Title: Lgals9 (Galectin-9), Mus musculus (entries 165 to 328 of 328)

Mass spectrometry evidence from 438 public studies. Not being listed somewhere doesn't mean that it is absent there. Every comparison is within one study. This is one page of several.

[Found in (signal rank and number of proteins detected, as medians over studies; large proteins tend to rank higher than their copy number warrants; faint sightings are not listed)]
  induced regulatory T cells; #2500 of 3800 (1 study)
  pancreatic islets; #3000 of 5500 (1 study)
  forebrain; #3700 of 7600 (1 study)
  epididymal white adipose tissue; #3100 of 5500 (4 studies, 2800 to 3600)
  paw skin; #3600 of 6900 (2 studies)
  bone marrow monocytes; #2800 of 4100 (1 study)
  small cell lung cancer cells; #3300 of 5700 (1 study)
  activated splenocytes; #3100 of 5000 (1 study)
  distal colon; #3500 of 6000 (1 study)
  astrocytes; #3800 of 6800 (2 studies, 3700 to 3900)
  brain; #4600 of 8800 (2 studies, 4300 to 4800)
  mammary xenograft tumor (Homo sapiens with Mus musculus); #4500 of 8100 (1 study)
  Neuro-2a cells; #4300 of 7200 (2 studies, 3800 to 4800)
  testis; #4600 of 7900 (2 studies, 3000 to 6300)
  γδT17 cells; #4100 of 6100 (1 study)
  B16-F10 cells; #5100 of 7400 (1 study)

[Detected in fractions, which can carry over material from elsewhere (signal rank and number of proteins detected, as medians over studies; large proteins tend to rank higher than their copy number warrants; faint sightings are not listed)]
  liver, extracellular matrix; #54 of 2800 (1 study)
  pancreatic cancer cells, cell surface; #59 of 590 (1 study)
  pancreatic ductal adenocarcinoma cells, integrin adhesion complexes; #52 of 420 (1 study)
  bone marrow-derived macrophages, phagosomes; #170 of 2100 (1 study)
  dermal fibroblasts, extracellular matrix; #62 of 250 (1 study)
  induced regulatory T cells, cell surface; #200 of 2400 (1 study)
  RAW264.7 cells, phagosomes; #230 of 2800 (1 study)
  liver, cytoplasm; #390 of 6600 (1 study)
  E0771 LM2 cells, plasma membrane; #330 of 3300 (1 study)
  intestine, integral membranes; #270 of 1900 (1 study)
  liver, nuclear extract; #550 of 6500 (1 study)
  liver, mitochondria; #360 of 2300 (4 studies, 190 to 470)
  liver, membranes; #540 of 3500 (1 study)
  pancreas, extracellular matrix-enriched fraction; #320 of 1200 (1 study)
  liver, extracellular vesicles; #350 of 1400 (1 study)
  small intestinal epithelial cells, membranes; #780 of 6400 (1 study)
  liver, pericentric heterochromatin; #490 of 2100 (1 study)
  spleen, integral membranes; #520 of 2200 (1 study)
  bone marrow-derived dendritic cells, phagosomes; #560 of 2300 (1 study)
  dermal microvascular endothelial cells, extracellular vesicles; #700 of 3300 (1 study)
  heart, decellularized extracellular matrix; #630 of 2600 (1 study)
  brain endothelial cells, extracellular vesicles; #920 of 4900 (1 study)
  pancreatic cancer cells, culture medium; #720 of 2800 (1 study)
  liver, nucleus; #730 of 2800 (1 study)
  iKras PDAC cells, OOPS organic phase; #820 of 2800 (1 study)
  bone marrow, cytoplasm; #1400 of 7300 (1 study)
  bone marrow, membranes; #1600 of 8500 (1 study)
  small intestinal epithelial cells, cytosol; #1300 of 4900 (1 study)
  brain microvessels, microvascular fragments; #1900 of 9100 (1 study)
  lung, nuclear extract; #1800 of 7400 (1 study)

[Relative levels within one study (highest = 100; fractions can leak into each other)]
  liver 100, kidney 10, brain 9
  thymus 100, spleen 48, lung 22
  microglia 100, cultured microglia 70, BV-2 cells 7
  liver 100, kidney 16, brain 16
  liver 100, stomach 85, spleen 74, bone marrow 65, down to brain 7
  sciatic nerve 100, dorsal root ganglion 83, paw skin 40, dorsal spinal cord 29

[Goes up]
  Lactobacillus reuteri lysate vs untreated, day 8 of differentiation, in 3T3-L1 adipocytes differentiated in culture: 2.4× (n=4)
  TLR9 ligand added vs none, in wild-type B cells stimulated with anti-IgM and anti-CD40, in splenic CD23+ B cells from mice, purified and stimulated in vitro: 2× (n=4)
  TLR9 ligand added vs none, in Rock1 knockout B cells stimulated with anti-IgM and anti-CD40, in splenic CD23+ B cells from mice, purified and stimulated in vitro: 2× (n=4)
  M1 polarisation vs M0, wild-type macrophages, in conditioned medium (secretome) of cultured wild-type mouse bone marrow-derived macrophages: 2.3× (n=4)
  LPS (10 ng/ml, 24 h) vs untreated, in bone marrow-derived macrophages differentiated in vitro with M-CSF from C57BL/6J mice: 2.6× (n=4)
  high-fat diet vs normal chow diet, in interscapular brown adipose tissue of mice: 1.6× (n=4)
  24 h starvation vs untreated, in cultured Kras-driven mouse cancer cells (PMXS vector control line): 1.3× (n=3)
  treated vs untreated, in distal colon of mice: 2.2× (n=8)
  CYLD-deficient vs wild-type, day 3 of reprogramming, in mouse embryonic fibroblasts and early iPSC colonies during reprogramming with Yamanaka factors: 2.1× (n=3)
  day 3 vs day 0 of reprogramming, wild-type, in mouse embryonic fibroblasts and early iPSC colonies during reprogramming with Yamanaka factors: 1.6× (n=3)
  day 3 vs day 0 of reprogramming, CYLD-deficient, in mouse embryonic fibroblasts and early iPSC colonies during reprogramming with Yamanaka factors: 3.1× (n=3)
  Clpp knockout vs control, both with non-targeting siRNA, in immortalized mouse embryonic fibroblasts: 1.7× (n=3)
  Elp3 knockout vs control, both with 50 nM rapamycin, in mouse EPP2 pancreatic cancer cells with doxycycline-induced Cas9: 2.9× (n=5)
  50 nM rapamycin (40 h) vs DMSO in Ctu1 knockout cells, in mouse EPP2 pancreatic cancer cells with doxycycline-induced Cas9: 1.8× (n=5)
  50 nM rapamycin (40 h) vs DMSO in Elp3 knockout cells, in mouse EPP2 pancreatic cancer cells with doxycycline-induced Cas9: 2× (n=5)
  COX10 knockout vs wild type, in gastrocnemius muscle of adult male mice: 1.9× (n=3)
  LPS (24 h) vs untreated, in wild type cells, in immortalized adult-derived mouse microglial (IMG) cells: 12× (n=3)
  LPS (24 h) vs untreated, in Kdm5b knockout cells, in immortalized adult-derived mouse microglial (IMG) cells: 4.9× (n=3)
  LPS (12 h) vs untreated, in immortalised bone marrow-derived macrophages (iBMDM) from mice, control sgRNA: 1.8× (n=4)
  LPS (24 h) vs untreated, in immortalized mouse macrophages (wild type): 5× (n=3)
  LPS (24 h) vs untreated, in MARCKS knockout cells, in immortalized mouse macrophages with CRISPR MARCKS knockout: 2.9× (n=3)
  Coxiella burnetii infection vs uninfected, in extracellular vesicles from J774 mouse macrophage cultures: 1.5×
  unilateral ureteral obstruction vs sham operation, in kidney of adult mice: 5.8× (n=5)
  sepsis-associated acute kidney injury vs sepsis without kidney injury, both 24 h after LPS, in kidney of adult male C57BL/6 mice: 1.9× (n=6)
  liver-specific Uox knockout vs control, in kidney of mice with hepatocyte-specific Uox deletion and control mice: 1.6× (n=6)
  ethanol vs untreated, in wild-type cells, in mouse kidney medullary (KM) cells: quantified only in WT EtOH (n=3)
  Coasy ASO vs control ASO, both on CDAHFD, in liver of mice: 1.9× (n=6)
  Fbxl4 knockout vs wild type, in liver of 1-year-old mice: 1.3× (n=3)
  NRF1 knockout vs control, in liver of adult C57BL/6 mice: 1.7× (n=12)
  p62 S351A knock-in vs p62 wild type, both with hepatocyte Atg7 knockout, in cytoplasmic fraction of livers from 3-month-old C57BL/6 mice: 2.5×
  p62 T352A knock-in vs p62 wild type, both with hepatocyte Atg7 knockout, in cytoplasmic fraction of livers from 3-month-old C57BL/6 mice: 2.8×
  32 °C vs 37 °C, both in 350 mOsm/l medium, in quiescent primary lung fibroblasts from mice, grown to confluence in culture: 1.4× (n=2)
  Neisseria OMVs (50 µg/mL, 24 h) vs PBS, in mouse macrophages in culture: 2.2× (n=3)
  LPS (100 ng/ml, 24 h) vs untrained, in macrophages differentiated in culture from mouse Hoxb8 progenitors with M-CSF: 3× (n=4)
  poly(I:C) (10 µg/ml, 24 h) vs untrained, in macrophages differentiated in culture from mouse Hoxb8 progenitors with M-CSF: 3.4× (n=4)
  IgE, IL-4 and IL-33 vs untreated, in cultured primary mouse mast cells: 1.7× (n=4)
  RNF185 shRNA knockdown vs empty pLKO vector control, in mouse prostate cancer MPC3 cells: 2.1× (n=3)
  cerulein-induced acute pancreatitis vs sham, in pancreas of mice: 1.8× (n=6)
  beta-cell Vps41 knockout vs floxed control, in pancreatic islets of female mice: 3× (n=3)
  IFN-γ and LPS (24 h) vs untreated, in mouse RAW264.7 macrophage cell line: 18× (n=3, technical repeats)
  IFN-γ activation vs resting, in phagosomes isolated from RAW264.7 mouse macrophages: 2.4× (n=3)
  LPS vs untreated, in ROSA control knockout cells, in RAW264.7-Dox-Cas9 mouse macrophage cells with Cas9 induced by doxycycline: 5.6× (n=3)
  high-fat diet, L-NAME and chronic hypoxia vs standard chow diet, in right ventricle of adult mice: 1.7× (n=4)
  chronic hypoxia added to high-fat diet and L-NAME vs high-fat diet and L-NAME alone, in right ventricle of adult mice: 1.7× (n=5)
  hypoxia vs normoxia, wild type, in murine T cells: 1.8× (n=4)
  proximal tubule megalin deletion vs Cre-negative control, before cardiac arrest and CPR, in 24 h urine collections from adult LRP2(fl/fl);apoE-Cre mice: 5.3× (n=2)

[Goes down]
  trametinib plus nintedanib (7 days) vs untreated, in secreted proteins in concentrated culture supernatant of mouse 9091 pancreatic cancer cells: 7.9× (n=3)
  activated vs naive, in primary B cells from mouse lymph nodes: 6.2× (n=3)
  anti-CD40 (40 h) vs naive, in B cells purified from lymph nodes of adult C57BL/6 mice: 2.3× (n=3)
  anti-CD40 + IL-4 (40 h) vs naive, in B cells purified from lymph nodes of adult C57BL/6 mice: 3.4× (n=3)
  anti-IgM (40 h) vs naive, in B cells purified from lymph nodes of adult C57BL/6 mice: 3× (n=3)
  anti-IgM + anti-CD40 (40 h) vs naive, in B cells purified from lymph nodes of adult C57BL/6 mice: 2.4× (n=3); this study has 2 more such comparisons
  LPS plus dexamethasone vs LPS alone (24 h), in bone marrow-derived macrophages differentiated in vitro with M-CSF from C57BL/6J mice: 1.6× (n=4)
  Mtch2 siRNA knockdown vs control siRNA, in mitochondria isolated from immortalized mouse brown adipocytes differentiated in culture: 1.5× (n=4)
  Emc3 knockout vs floxed control, in brown adipose tissue of mice: 1.9× (n=3)
  CD3/CD28 stimulation for 48 h vs not stimulated, Foxk1 knockout, in CD8+ T cells from wild-type mice: 3× (n=4)
  TGFB1 vs untreated, in wild-type hepatocytes, in conditioned medium (secretome) of cultured wild-type mouse hepatocytes: 1.7× (n=4)
  hypoxia (10% O2) 48 h vs normoxia, in mouse HL-1 cardiomyocyte cells: 2.7× (n=3)
  day 4 neutrophils vs day 0 progenitors, control cells, in neutrophils differentiated from mouse Hoxb8 cells for 4 days vs mouse Hoxb8 cell-derived progenitors, before differentiation: 3× (n=3)
  Kras G12D induction (doxycycline 24 h) vs uninduced, in organic phase (non-RNA-bound) protein fraction (OOPS) of mouse iKras pancreatic ductal adenocarcinoma cells: 1.5× (n=8)
  Kdm5b knockout pool vs wild type, both with LPS for 24 h, in immortalized adult-derived mouse microglial (IMG) cells: 2.8× (n=3)
  differentiated enterocyte-like state (Wnt inhibition with IWP-2) vs crypt-like state (Wnt stimulation with CHIR99021), in mini-gut organoids grown from mouse Lgr5+ intestinal stem cells in Matrigel: 1.6× (n=3)
  differentiated (Wnt inhibition, IWP-2) vs crypt-like (Wnt stimulation, CHIR99021), in mini-gut organoids grown in Matrigel from mouse Lgr5+ intestinal stem cells: 1.6× (n=3)
  4 weeks vs 1 week of age, in kidney of C57BL/6J mice: 1.9× (n=10)
  DEN-induced tumor vs saline-treated liver, in mitochondria isolated from liver of adult C3H/HeJ mice: 2.9× (n=8)
  DEN-induced tumor vs nontumor tissue of DEN-treated mice, in mitochondria isolated from liver of adult C3H/HeJ mice: 1.7× (n=9)
  CDAHFD vs regular chow, in liver of mice: 5.3× (n=6)
  MYC-driven hepatocellular carcinoma (MYC on) vs normal liver (MYC off), in liver of LAP-tTA/tetO-MYC mice: 2× (n=9)
  hepatocyte-specific Atg7 knockout vs control, in cytoplasmic fraction of livers from 3-month-old C57BL/6 mice: 4.8×
  hepatocyte Atg7 knockout with p62 S351A vs control, in cytoplasmic fraction of livers from 3-month-old C57BL/6 mice: 1.9×
  hepatocyte Atg7 knockout with p62 T352A vs control, in cytoplasmic fraction of livers from 3-month-old C57BL/6 mice: 1.9×
  high-fat diet vs normal chow diet, in liver of mice: 1.7× (n=8)
  low arginine vs normal arginine medium, both with DMSO, in mouse MBEC4 brain microvascular endothelial cells: 3.6× (n=3)
  low arginine vs normal arginine medium, both with GCN2iB, in mouse MBEC4 brain microvascular endothelial cells: 2.5× (n=3)
  Ndufs4 knockout vs non-targeting control, in allograft tumors of mouse melanoma cells grown in C57BL/6 mice: 1.3× (n=4)
  tirapazamine-resistant subline (kept in 5 µM tirapazamine) vs parental line, in mouse MH22a hepatoma cells: 1.6× (n=3)
  APP NL-G-F knock-in vs wild type, 12 months old, in CD11b-positive microglia isolated from cerebrum of mice: 2.3× (n=3)
  monocytic MDSC vs TAM, in purified monocytic myeloid-derived suppressor cells differentiated ex vivo from bone marrow of C57BL/6 mice vs ex vivo differentiated bone marrow-derived myeloid cells of C57BL/6 mice cultured in B16F0-MCSF conditioned medium: 3.4× (n=3)
  24 h activation with anti-CD3/CD28 vs resting, young mice, in naive CD4+ T cells purified from spleens of mice: 3.4× (n=3)
  valinomycin vs vehicle, in mouse NIH-3T3 fibroblasts: quantified only in DMSO control (n=3)
  Erk1 R84H vs wild-type Erk1, day 3, in NIH3T3 mouse fibroblast stable clones expressing human Erk1: 1.9× (n=3)
  siRNA knockdown vs negative control siRNA, in cultured NG2-positive pericytes from mouse skin: 1.6× (n=3)
  Ube2h conditional knockout (Vav1-Cre) vs wild type, in sorted blood reticulocytes of mice: 2.2× (n=3)
  fluvastatin pre-treatment vs none, both LPS + IL-4 in normal medium, in splenic B cells from adult C57BL/6J mice: 1.8× (n=4)
  fluvastatin pre-treatment vs none, both LPS + IL-4 in cholesterol-free medium, in splenic B cells from adult C57BL/6J mice: 2.6× (n=4)
  activated (CD11a-positive) vs control (CD11a-negative) CD4+ T cells, in wild-type mice, in flow-sorted splenic CD4+ T cells from Plasmodium chabaudi-infected mice at day 6 of infection: 1.7× (n=3)
  activated (CD11a-positive) vs control (CD11a-negative) CD4+ T cells, in P2rx7 knockout mice, in flow-sorted splenic CD4+ T cells from Plasmodium chabaudi-infected mice at day 6 of infection: 2.4× (n=3)
  Mov10l1 conditional knockout vs littermate control, in testes of adult mice: 4.7× (n=5)

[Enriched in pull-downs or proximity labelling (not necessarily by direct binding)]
  anti-GR pull-down vs IgG pull-down, in wild-type cells, in anti-GR ChIP pull-downs from mouse embryonic fibroblasts: quantified only in wild-type GR (n=3)
  hydroxylamine-treated vs no-hydroxylamine control, untreated cells, in acyl-biotin exchange pull-downs from immortalized mouse bone marrow-derived macrophages: 7× (n=3)
  hydroxylamine-treated vs no-hydroxylamine control, LPS-stimulated cells, in acyl-biotin exchange pull-downs from immortalized mouse bone marrow-derived macrophages: 5.6× (n=3)
  HNF1B pull-down vs IgG control, in chromatin immunoprecipitates from formaldehyde-crosslinked kidney of C57BL/6N mice: quantified only in HNF1B (n=4)
  BIN1 isoform 1-TurboID vs cytosolic TurboID proximity labeling, in streptavidin pull-downs of TurboID-biotinylated proteins from mouse N2a neuroblastoma cells stably expressing TurboID, labelled with 50 µM biotin for 30 min: 2.8× (n=3)
  poly(A:U) vs poly(U), in nucleic acid affinity pull-downs from lysates of mouse RAW 264.7 macrophages: 2.4× (n=4)
  TGM4 pull-down vs control pull-down, in neutravidin pull-downs from mouse splenocytes: quantified only in TGM4 (n=3)

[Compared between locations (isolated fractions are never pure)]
  brain capillary fraction vs whole brain lysate, in Mus musculus: 13× higher (n=4)
  GFP-positive interneurons vs GFP-negative cells, both from sham mice, in Mus musculus: quantified only in Sham GFP- (n=6)
  GFP-positive interneurons vs GFP-negative cells, both sham, in Mus musculus: quantified only in GFP- sham (n=6)
  distal vs proximal colon epithelium, in Mus musculus: 1.8× lower (n=4)
  dorsal spinal cord vs dorsal root ganglia, in Mus musculus: 2.9× lower (n=6)
  kidney vs liver, ZT4, in Mus musculus nuclear extract: 18× lower (n=3)
  kidney vs liver, ZT7, in Mus musculus nuclear extract: 40× lower (n=3)
  kidney vs liver, ZT10, in Mus musculus nuclear extract: 15× lower (n=3)
  liver vs brain, in Mus musculus: 11× higher (n=2)
  liver vs brain, in Mus musculus: 6.2× higher (n=2)
  lung vs liver, in Mus musculus membranes: 7.5× lower (n=3)
  lung vs liver, ZT7, in Mus musculus nuclear extract: 7.4× lower (n=3)
  lung vs liver, ZT10, in Mus musculus nuclear extract: 4.8× lower (n=3)
  sorted mast cells vs total peritoneal exudate cells, in Mus musculus: 2.3× higher (n=6)
  exosomes vs parental cell lysate, in Mus musculus T-cell blasts: 8.9× higher (n=3)
  thymus vs spleen, in Mus musculus: 1.6× higher (n=3)

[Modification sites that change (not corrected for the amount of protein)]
  Y70 phosphotyrosine (O08573): Fgfr2 lacking exon 18 vs full-length Fgfr2, in mouse NMuMG mammary epithelial cells stably expressing the indicated construct: quantified only in Fgfr2-FL (n=3)